## Liver central carbon metabolites in male ZDF rats from 11 to 17 weeks of age under vehicle treatment

Male Zucker diabetic fatty (ZDF) rats develop worsening hyperglycemia between about 11 and 17 weeks of age because of a leptin receptor defect. This comparison sets livers of 17-week-old rats, which had been gavaged twice daily with gum arabic vehicle for six weeks, against livers from untreated rats sampled at 11 weeks, when dosing began. Glycolytic, TCA-cycle and nucleotide metabolites were measured by capillary electrophoresis-mass spectrometry.

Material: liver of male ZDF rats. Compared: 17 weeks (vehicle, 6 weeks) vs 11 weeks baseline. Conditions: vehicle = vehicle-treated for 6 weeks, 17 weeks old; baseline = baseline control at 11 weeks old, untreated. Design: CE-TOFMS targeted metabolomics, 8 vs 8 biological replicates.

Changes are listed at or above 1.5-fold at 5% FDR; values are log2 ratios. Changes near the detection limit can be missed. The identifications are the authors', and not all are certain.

Of 51 compounds tested, 7 were higher and 2 lower in “vehicle” than in “baseline”.

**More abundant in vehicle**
2-Phosphoglyceric acid: +1.6, 8/8 agree, q=1e-06; Phosphoenolpyruvic acid: +1.6, 8/8 agree, q=9e-07; 3-Phosphoglyceric acid: +1.1, 8/8 agree, q=1e-06; ATP: +1.1, 8/8 agree, q=8e-05; GTP: +0.9, 8/8 agree, q=0.0001; Dihydroxyacetone phosphate: +0.8, 8/8 agree, q=0.0003; N-Acetylglutamic acid: +0.6, 8/8 agree, q=0.0008.

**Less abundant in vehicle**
2-Hydroxyglutaric acid: -1.1, 8/8 agree, q=0.0002; Pyruvic acid: -0.6, 8/8 agree, q=0.003.

The lower glycolytic intermediates 2-phosphoglycerate, phosphoenolpyruvate and 3-phosphoglycerate rise, as do dihydroxyacetone phosphate, ATP and GTP, while pyruvate falls. This change combines six weeks of ageing and diabetes progression with vehicle dosing, and the two groups were collected on different days. Phosphorylated intermediates and ATP are sensitive to how quickly the tissue is frozen.